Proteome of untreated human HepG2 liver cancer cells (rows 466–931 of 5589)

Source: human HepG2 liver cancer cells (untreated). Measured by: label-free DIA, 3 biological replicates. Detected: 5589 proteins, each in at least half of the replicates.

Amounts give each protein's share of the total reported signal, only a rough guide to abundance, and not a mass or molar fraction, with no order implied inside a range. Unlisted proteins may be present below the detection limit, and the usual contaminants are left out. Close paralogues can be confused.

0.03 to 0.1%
ABCF1; ACAA1; ACADVL; ACO2; ACOT7; ACOX1; ACSF2; ACSL4; ACSL5; ACTN1; ADRM1; AGMAT.
AK2; AK3; AKR1B1; ALDH3A2; ANP32A; ARF5; ARL6IP1; ARPC4; ATP6V0C; ATP6V1B2; BAZ1A; BCAM.
BCAP31; BTF3; C11orf98; C3; CADM1; CALD1; CALU; CAND1; CAP1; CAPN1; CCDC47; CCT5.
CD151; CES2; COMT; COPB1; COPB2; CPT1A; CRYZ; CSE1L; CST3; CUL4A; CYC1; DAD1.
DCTN1; DDOST; DDX17; DDX18; DECR1; DEK; DHCR7; DLAT; DNAJB11; DUT; DYNC1H1; ECI2.
EFTUD2; EIF1AX; EIF2S1; EIF2S3; EIF3G; EIF3H; EIF4B; EIF4G1; EIF4H; ENSEMBL:ENSBTAP00000024146; EPCAM; EPPK1.
ERP29; ERP44; EZR; FABP1; FAM169A; FBLL1/FBL; FDPS; FH; FLNA; G3BP1; GALM; GDI1/GDI2.
GFPT1; GLG1; GNAI2; GNAI3; GNS; GSPT1; GTF2I; H2AC21; HACD3; HLA-A; HNRNPDL; HNRNPH3.
HNRNPUL1; HSPA4; HSPB1; IARS1; IARS2; KIF5B; LAMA5; LAP3; LETM1; LIMD1; LONP1; MAPK1.
MARS1; MLEC; MTHFD1; MYDGF; MYO1B; NASP; NDUFA10; NDUFS2; NOMO1/NOMO2; NOP2; NPC2; NSFL1C.
NUDC; OLA1; PA2G4; PABPC1; PDHA1; PDHB; PDIA5; PEG10; PLIN3; PPA1; PPM1G; PPT1.
PRDX4; PRKDC; PRMT1; PRPF40A; PRXL2A; PSMA2; PSMA7; PSMD1; PSMD2; PSME2; PTPN1; PTTG1IP.
RAB11A/RAB11B; RAB14; RAB1A; RANBP1; RBM8A; RCC1L; RNPS1; RPL24; RPL35A; RPL36; RPL37A; RPL9.
RPS24; RPS6KA3; RTCB; SAFB; SAR1A; SARS2; SCP2; SDC1; SEPTIN2; SLC25A6; SLC39A4; SLIRP.
SNRNP200; SNRPA1; SRPRB; SRRM2; SRSF10; ST13/ST13P4; STOML2; SUCLA2; SULT1A1; TALDO1; TARDBP; TFAM.
TKFC; TM9SF3; TMCO1; TMED7; TOMM40; TOR1AIP1; TRIM2; TSFM; TUBB3; U2AF2; UBTF; UGGT1.
UQCRFS1; USP34; VAMP2/VAMP3; VARS1; VPS26A; WDR55; YWHAE; YWHAH.

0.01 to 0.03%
AARS1; ACSL1; ACTR2; AGFG2; AGK; AGXT; AHSA1; AIFM2; AIMP2; AKR1A1; AKR1B10; ALDH1A2/ALDH1A1/ALDH2/…; ANXA6; AP1M1; AP2B1; APEH; APRT; ARCN1; ARFGAP1; ARID3A; ARL6IP5; ARL8A/ARL8B; ATAD3B/ATAD3A.
ATP5F1D; ATP5F1E/ATP5F1EP2; ATP5MF; BCLAF1; BLVRA; CAPRIN1; CAPZA2; CBX3; CD46; CD59; CHCHD3; CHLSN; CLPTM1; CNDP2; COLGALT1; COPA; COPG1; COX6C; CPSF6; CPSF7; CSNK2A1; CTNND1; CXADR.
DARS1; DAZAP1; DDX1; DDX19A/DDX19B; DDX3X/DDX3Y; DDX42; DDX46; DDX6; DGAT1; DKC1; DLD; DNAJA1; DNAJA3; DNAJB1; DSTN; DTD1; DTX3L; DYNC1I2; DYNC1LI2; DYNLL1/DYNLL2; EHHADH; EIF3A; EIF3C.
EIF3I; ERLIN2; ESD; ESYT1; ETF1; FITM2; FKBP3; FKBP4; FSCN1; FTSJ3; GART; GCLM; GFM1; GHITM; GK; GLB1; GLRX3; GMDS; GOT1; GPT2; GRHPR; GSN; GSR.
GSS; GTF2H2/GTF2H2C; H1-2; HDGF; HEXB; HGD; HMGCS1; HMOX1; HNRNPH2; HSD17B2; HSPH1; IDH3A; IFITM3; IGF2BP2; IGF2BP3; IGFN1; ILVBL; IMPDH2; ITPR2; IVD; KARS1; KHDRBS1; LAMC1.
LGALS3BP; LMAN2; LRRC47; LSS; LTA4H; LUC7L2; LYAR; MACROD1; MAIP1; MAN1A1; MANF; MAP4; MAPRE1; MARCKS; MAVS; MCCC2; MESD; MPC2; MRPL2; MRPL22; MRPS18B; MSMO1; MTDH.
MYBBP1A; MYL12B/MYL12A; NANS; NCBP2; NDUFA13; NDUFAB1; NDUFAF2; NDUFS7; NDUFV1; NFS1; NIP7; NNT; NOC2L; NOP9; NPEPPS; NSDHL; NSF; NT5DC3; NUDT5; NUP133; OGDH; PABPC4; PCCA.
PCYT2; PDAP1; PEPD; PLEC; PLOD1; PLOD2; PLS3; PMPCA; PMPCB; PPP1CC/PPP1CA/PPP1CB; PPP2CB/PPP2CA; PRKAR1A; PRPF6; PRRC1; PSMA3; PSMA5; PSMB1; PSMB5; PSMC2; PSMC3; PSMC4; PSMC6; PSMD13.
PSMD3; PSPC1; PSPH; PTRH2; PYCR2; RAB10; RAB21; RAB2A/RAB2B; RAB5IF; RAE1; RALA; RANBP2; RAP1A; RARS1; RBBP7; RBM14; RBM28; RCC1; RDH11; REEP5; RER1; RHOC/RHOA; RMND1.
RNF149; RNH1; RPL22; RPL31; RPS27/RPS27L; RRP1; SARNP; SEC13; SEC24C; SEC63; SEH1L; SEPTIN7; SEPTIN9; SKP1; SLC25A11; SLC2A1; SLC39A14; SNRNP40; SNRPD1; SNRPE; SNTB1; SPCS2; SPR.
SPTB/SPTBN1; SQOR; SSR3; SSRP1; STAU1; SUCLG1; SUCLG2; SULT1A3/SULT1A4; TAPBP; TARS1; TECR; THRAP3; TIMM50; TM9SF2; TM9SF4; TMED10; TMEM214; TMEM43; TMEM9B; TMT1A; TOP2A; TRA2A; TREMBL:Q1RMK2.
TSN; TSPAN6; TWF2; U2SURP; UROD; VAPB; VPS29; WDR1; WDR12; WDR77; YWHAG; YWHAQ; ZMPSTE24.